Title: Oxygen-evolving enhancer protein 2-1 chloroplastic (LOC107648855), Zea mays

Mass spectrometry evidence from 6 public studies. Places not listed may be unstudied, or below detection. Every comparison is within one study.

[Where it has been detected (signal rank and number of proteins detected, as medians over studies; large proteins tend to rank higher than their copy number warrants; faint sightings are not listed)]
- leaf (Zea mays with Bipolaris maydis): no. 2 of 680 (1 study)
- leaf: no. 22 of 1500 (3 studies, 7 to 100)

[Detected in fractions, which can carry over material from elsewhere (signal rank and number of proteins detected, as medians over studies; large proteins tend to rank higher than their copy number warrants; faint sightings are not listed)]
- leaf, depleted of abundant proteins: no. 18 of 2100 (1 study)

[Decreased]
- PEG osmotic stress vs control in tolerant line [leaves of popcorn maize seedlings of the osmotic-tolerant inbred line 1824-2]: 4.9x (n=3)
- PEG osmotic stress vs control in sensitive line [leaves of popcorn maize seedlings of the osmotic-sensitive inbred line 1877-3]: 7.9x (n=3)
- live vs autoclaved Andropogon inoculum, both under ambient moisture [roots of greenhouse-grown maize plants inoculated with Andropogon virginicus soil rhizobiota]: quantified only in ambient, sterilized (n=3)